NOVA1 (NOVA alternative splicing regulator 1), Macaca mulatta

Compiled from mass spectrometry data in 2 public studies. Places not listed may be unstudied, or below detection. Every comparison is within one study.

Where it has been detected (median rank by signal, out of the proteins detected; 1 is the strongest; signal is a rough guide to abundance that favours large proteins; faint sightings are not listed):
  supramarginal gyrus	rank 1100 of 6200 (1 study)
  superior temporal gyrus	rank 1300 of 6000 (1 study)
  frontal pole	rank 1900 of 6000 (1 study)
  hypothalamus	rank 2200 of 6100 (1 study)
  hippocampus	rank 2600 of 5800 (1 study)
  pituitary gland	rank 3200 of 7200 (1 study)
  lung	rank 3100 of 6200 (1 study)

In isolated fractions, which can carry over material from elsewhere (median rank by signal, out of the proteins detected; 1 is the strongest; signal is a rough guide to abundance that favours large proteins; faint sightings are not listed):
  prefrontal cortex, heat-stable fraction	rank 340 of 1200 (1 study)